# HLA-DRA – HLA class II histocompatibility antigen, DR alpha chain in Homo sapiens (entries 1 to 214 of 428)

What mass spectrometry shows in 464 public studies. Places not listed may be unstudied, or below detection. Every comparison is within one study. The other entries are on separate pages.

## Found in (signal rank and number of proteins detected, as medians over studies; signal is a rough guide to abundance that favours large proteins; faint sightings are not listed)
JJN-3 cells	rank 16 of 8400 (1 study)
HMy2.C1R cells	rank 41 of 7700 (1 study)
LP-1 cells	rank 86 of 8100 (1 study)
tonsil	rank 68 of 5000 (1 study)
mature monocyte-derived dendritic cells (Homo sapiens with human herpesvirus 2)	rank 60 of 3800 (1 study)
circulating osteoprogenitor cells	rank 55 of 2900 (1 study)
monocyte-derived mature dendritic cells (Homo sapiens with Human alphaherpesvirus 2)	rank 66 of 3900 (1 study)
monocyte-derived mature dendritic cells (Homo sapiens with Human alphaherpesvirus 1)	rank 68 of 3900 (1 study)
monocyte-derived mature dendritic cells	rank 76 of 3900 (1 study)
mature monocyte-derived dendritic cells	rank 78 of 3800 (1 study)
SD-1 cells	rank 100 of 5700 (1 study)
mature monocyte-derived dendritic cells (Homo sapiens with human herpesvirus 1)	rank 84 of 3800 (1 study)
OSU-CLL cells	rank 50 of 840 (1 study)
iPSC-derived microglia	rank 150 of 6500 (3 studies, 48 to 880)
bile duct	rank 130 of 4600 (1 study)
SeAx cells	rank 120 of 3500 (1 study)
meninges	rank 120 of 3100 (1 study)
lung alveoli	rank 89 of 1700 (1 study)
monocyte-derived macrophages	rank 160 of 3300 (10 studies, middle half 62 to 290)
C1R cells	rank 140 of 2200 (1 study)
A375R cells	rank 240 of 5600 (1 study)
CD4+ CAR-T cells	rank 240 of 5100 (1 study)
naive B cells	rank 200 of 3300 (2 studies, 150 to 240)
CD8+ CAR-T cells	rank 270 of 6400 (1 study)
jejunal mucosa	rank 280 of 6400 (1 study)
mammary xenograft tumor (Homo sapiens with Mus musculus)	rank 340 of 8300 (1 study)
head and neck squamous cell carcinoma tumor	rank 370 of 9200 (1 study)
iPSC-derived astrocytes (Homo sapiens with JC polyomavirus)	rank 340 of 7600 (1 study)
lung tumor	rank 290 of 4700 (5 studies, 140 to 1300)
LN-229 cells	rank 230 of 2900 (1 study)
Burkitt lymphoma tumor	rank 300 of 4900 (1 study)
chronic lymphocytic leukemia cells	rank 270 of 3800 (3 studies, 140 to 380)
mobilized peripheral blood CD34+ cells	rank 410 of 8300 (1 study)
jejunal enterocytes	rank 360 of 6200 (1 study)
B-ALL cells	rank 200 of 1800 (1 study)
monocytes (Homo sapiens with Zika virus)	rank 260 of 2800 (1 study)
macrophages	rank 300 of 3600 (2 studies, 160 to 440)
bronchoalveolar lavage fluid	rank 220 of 1900 (4 studies, 78 to 1100)
ovarian tumor	rank 450 of 7300 (3 studies, 380 to 1000)
mature scar	rank 220 of 1400 (1 study)
SK-MEL-147 cells	rank 530 of 8000 (1 study)
CD34+ bone marrow cells	rank 380 of 4100 (1 study)
CFPAC-1 cells	rank 300 of 2300 (1 study)
OPM-2 cells	rank 560 of 8100 (1 study)
RPMI-8226 cells	rank 420 of 4500 (2 studies, 240 to 610)
epiretinal membrane	rank 220 of 1200 (1 study)
lymphoblastoid cells	rank 380 of 3600 (2 studies, 170 to 600)
ME-1 cells	rank 490 of 5800 (1 study)
ileum	rank 390 of 3500 (1 study)
leukemic stem/progenitor cells	rank 580 of 7800 (1 study)
AML cells	rank 490 of 5400 (2 studies, 200 to 790)
AMO-1 cells	rank 420 of 3900 (2 studies, 130 to 710)
vertebra	rank 510 of 5700 (1 study)
lung adenocarcinoma	rank 480 of 4800 (2 studies, 330 to 620)
melanoma	rank 590 of 7300 (3 studies, 360 to 2200)
melanoma tumor	rank 360 of 2700 (1 study)
duodenum	rank 240 of 1200 (1 study)
arterial media	rank 180 of 670 (1 study)
skull	rank 480 of 4200 (2 studies, 360 to 590)
spleen	rank 420 of 3200 (1 study)
bone marrow	rank 460 of 3800 (2 studies, 170 to 760)
gastric tumor tissue immune cells	rank 300 of 1600 (1 study)
EOL-1 cells	rank 580 of 5900 (1 study)
AML blasts	rank 580 of 5800 (2 studies, 570 to 580)
glioblastoma primary cells	rank 430 of 3200 (1 study)
carotid atherosclerotic plaque	rank 430 of 3000 (2 studies, 280 to 580)
pancreatic tumor	rank 560 of 5100 (4 studies, 300 to 1400)
lung	rank 460 of 3200 (10 studies, middle half 340 to 820)
MUTZ-3 cells	rank 520 of 4200 (1 study)
vertebral bone marrow	rank 230 of 760 (1 study)
craniopharyngioma	rank 510 of 3600 (1 study)
MelJuSo cells	rank 600 of 5000 (2 studies, 220 to 990)
abdominal aorta	rank 210 of 600 (1 study)
pelvis	rank 640 of 5400 (1 study)
monocytes	rank 470 of 2900 (4 studies, 160 to 790)
vertebra bone marrow	rank 640 of 5400 (1 study)
synovial membrane	rank 750 of 7000 (1 study)
sonicate fluid	rank 480 of 2700 (1 study)
peripheral blood AML blasts	rank 690 of 5500 (1 study)
feces	rank 230 of 610 (1 study)
astrocytes (Homo sapiens with Human immunodeficiency virus 1 with Severe acute respiratory syndrome coronavirus 2)	rank 700 of 5600 (1 study)
microglia	rank 800 of 7200 (1 study)
exocrine pancreas parenchyma	rank 500 of 2500 (1 study)
peripheral blood leukemia cells	rank 770 of 5600 (3 studies, 470 to 920)
pancreatic tumor epithelium	rank 600 of 3200 (1 study)
inner limiting membrane	rank 280 of 670 (1 study)
breast tumor	rank 610 of 3100 (8 studies, middle half 520 to 1100)
olfactory mucosa	rank 650 of 3300 (1 study)
thoracic aorta	rank 930 of 6800 (1 study)
vestibular schwannoma	rank 260 of 530 (1 study)
A375 cells	rank 860 of 5900 (14 studies, middle half 430 to 1200)
trigeminal ganglion	rank 560 of 2300 (1 study)
RC-K8 cells	rank 1000 of 7800 (1 study)
urinary bladder	rank 660 of 3100 (2 studies, 480 to 830)
femoral artery	rank 730 of 3600 (1 study)
rectal cancer	rank 780 of 4000 (1 study)
oral squamous cell carcinoma	rank 840 of 4600 (1 study)
acute myeloid leukemia cells	rank 820 of 4300 (1 study)
peripheral blood mononuclear cells	rank 970 of 5900 (5 studies, 180 to 1800)
glomerulus	rank 510 of 1700 (4 studies, 330 to 2000)
colon submucosa/wall	rank 700 of 3000 (1 study)
U-87 MG cells	rank 1100 of 7400 (3 studies, 1000 to 1600)
peripheral blood leukocytes	rank 840 of 4100 (1 study)
epithelium overlying fibroblastic foci	rank 680 of 2500 (1 study)
ocular surface	rank 540 of 1600 (1 study)
infrarenal aorta	rank 660 of 2300 (1 study)
pancreatic tumor stroma	rank 600 of 1900 (1 study)
fibroblastic foci	rank 610 of 2000 (2 studies, 400 to 820)
gingiva	rank 520 of 1400 (1 study)
astrocytes (Homo sapiens with Severe acute respiratory syndrome coronavirus 2)	rank 1000 of 5600 (1 study)
mitral valve	rank 750 of 3000 (1 study)
thrombus	rank 670 of 2300 (1 study)
SW1990 cells	rank 1200 of 7000 (1 study)
thyroid gland	rank 910 of 4100 (2 studies, 880 to 940)
right atrial appendage	rank 890 of 3900 (1 study)
intermediate monocytes	rank 920 of 4100 (1 study)
meningioma	rank 580 of 1600 (2 studies, 460 to 700)
colon	rank 950 of 4300 (7 studies, 700 to 1200)
tumor	rank 1200 of 6200 (1 study)
colorectal tumor	rank 940 of 4000 (5 studies, 600 to 1200)
kidney	rank 830 of 3100 (8 studies, middle half 650 to 1100)
JeKo-1 cells	rank 1100 of 5500 (1 study)
sputum	rank 650 of 1800 (3 studies, 560 to 720)
bone marrow leukemic blasts	rank 700 of 2200 (1 study)
liver	rank 1100 of 4700 (19 studies, middle half 730 to 1500)
nasal mucosa	rank 980 of 4000 (1 study)
B cells	rank 840 of 2900 (3 studies, 320 to 3200)
T cells	rank 1000 of 4100 (4 studies, 210 to 1900)
gastric tumor tissue	rank 600 of 1500 (1 study)
colon mucosa	rank 960 of 3700 (4 studies, 750 to 1100)
breast	rank 1000 of 4200 (4 studies, 460 to 1600)
lymph node	rank 710 of 2000 (1 study)
honeycomb cyst airway	rank 940 of 3500 (1 study)
OCI-AML5 cells	rank 1200 of 5900 (1 study)
kidney tubulointerstitium	rank 1300 of 6800 (1 study)
stratum corneum	rank 940 of 3500 (1 study)
skin	rank 800 of 2400 (12 studies, middle half 640 to 1000)
MDA-MB-231 cells	rank 1300 of 6200 (13 studies, middle half 620 to 2600)
aortic valve	rank 1000 of 3800 (1 study)
small intestine epithelium	rank 490 of 890 (1 study)
skull bone marrow	rank 1100 of 4300 (1 study)
SET-2 cells	rank 1300 of 5900 (1 study)
lymphoma cell lines	rank 1600 of 9100 (1 study)
heart	rank 1100 of 4400 (3 studies, 1000 to 2400)
THP-1 cells	rank 1300 of 6100 (8 studies, middle half 1100 to 1800)
lung airway cells	rank 660 of 1500 (1 study)
CD8+ T cells	rank 800 of 2100 (2 studies, 700 to 890)
subcutaneous adipose tissue	rank 1100 of 3900 (3 studies, 630 to 2500)
pelvis bone marrow	rank 1300 of 5500 (1 study)
endometrium	rank 1200 of 4000 (1 study)
Ramos cells	rank 1400 of 5400 (4 studies, 360 to 2500)
visceral adipose tissue	rank 920 of 2400 (2 studies, 770 to 1100)
myocardium	rank 1500 of 6000 (1 study)
high-grade glioma	rank 1100 of 3500 (2 studies, 850 to 1400)
NALM-6 cells	rank 1700 of 8100 (1 study)
ileal surface epithelium	rank 620 of 1100 (1 study)
KG-1 cells	rank 1500 of 6000 (1 study)
thyroid	rank 830 of 1900 (1 study)
pancreatic neuroendocrine neoplasm	rank 1600 of 7000 (1 study)
ovarian carcinoma	rank 1300 of 4400 (1 study)
decidua	rank 880 of 1900 (1 study)
iris	rank 1100 of 2800 (1 study)
intestine	rank 1000 of 2400 (2 studies, 360 to 1600)
MD55A3 cells	rank 1800 of 7700 (1 study)
mammary gland	rank 650 of 950 (1 study)
pleura	rank 1600 of 5500 (1 study)
aqueous humor	rank 840 of 1500 (2 studies, 590 to 1100)
iPSC-derived macrophages	rank 2100 of 9100 (1 study)
SEM cells	rank 2000 of 8100 (1 study)
T2 cells	rank 1500 of 4700 (1 study)
esophagus	rank 1700 of 5800 (3 studies, 800 to 3800)
mural thrombus	rank 910 of 1700 (1 study)
right ventricle myocardium	rank 1100 of 2600 (1 study)
skin tumor	rank 1300 of 3500 (2 studies, 120 to 2500)
pancreatic stroma	rank 1000 of 2000 (1 study)
MM.1S cells	rank 1700 of 5900 (5 studies, 290 to 3000)
alveoli	rank 860 of 1400 (1 study)
tumor interstitial fluid	rank 1100 of 2200 (1 study)
metastatic pancreatic ductal adenocarcinoma tumor	rank 2000 of 7000 (1 study)
granulosa cells	rank 1400 of 3400 (1 study)
Calu-3 cells (Homo sapiens with Severe acute respiratory syndrome coronavirus 2)	rank 2100 of 7400 (3 studies, 1300 to 2300)
SK-MEL-28 cells	rank 2600 of 11000 (1 study)
intervertebral disc (Homo sapiens with Mycobacterium tuberculosis)	rank 950 of 1400 (1 study)
gastric tumor stroma	rank 1000 of 1500 (1 study)
skeletal muscle fibers	rank 1200 of 2100 (2 studies)
left atrium	rank 1900 of 5300 (1 study)
RS4;11 cells	rank 2000 of 5800 (1 study)
glioblastoma	rank 1700 of 4300 (4 studies, 910 to 2400)
activated CD4+ T cells	rank 1600 of 3400 (1 study)
esophageal epithelium	rank 1300 of 2500 (1 study)
feces (microbial community with Homo sapiens)	rank 1500 of 3000 (1 study)
left ventricle myocardium	rank 1400 of 2700 (2 studies, 1100 to 1700)
adrenal gland	rank 2200 of 6300 (3 studies, 1900 to 2200)
synovial fibroblasts	rank 1300 of 2200 (1 study)
temporal artery	rank 1800 of 4200 (1 study)
small airway	rank 1400 of 2600 (1 study)
carotid artery	rank 1300 of 2200 (1 study)
type 2 skeletal muscle fibers	rank 1200 of 1900 (1 study)
pancreas	rank 1700 of 3600 (6 studies, 1300 to 2300)
astrocytes	rank 2000 of 4800 (2 studies, 1800 to 2200)
right atrium	rank 2100 of 5300 (1 study)
type 1 skeletal muscle fibers	rank 1300 of 1900 (1 study)
interventricular septum	rank 2200 of 5400 (1 study)
heart left ventricle	rank 2400 of 6800 (2 studies, 2000 to 2800)
left ventricle	rank 2100 of 5000 (5 studies, 1500 to 2300)
skeletal muscle	rank 1600 of 3000 (9 studies, middle half 1300 to 2400)
medulloblastoma	rank 2600 of 7700 (2 studies, 1800 to 3500)
appendix	rank 1400 of 2000 (1 study)
kidney cortex	rank 2100 of 4600 (2 studies, 1400 to 2800)
muscle-tendon tissue	rank 1700 of 3000 (1 study)
alveolar type 2 epithelial cells	rank 1600 of 2600 (1 study)
CD4+CCR6+ T cells	rank 2200 of 5000 (1 study)
thymus	rank 1800 of 3100 (1 study)
CD34+ hematopoietic stem/progenitor cells	rank 2700 of 7000 (1 study)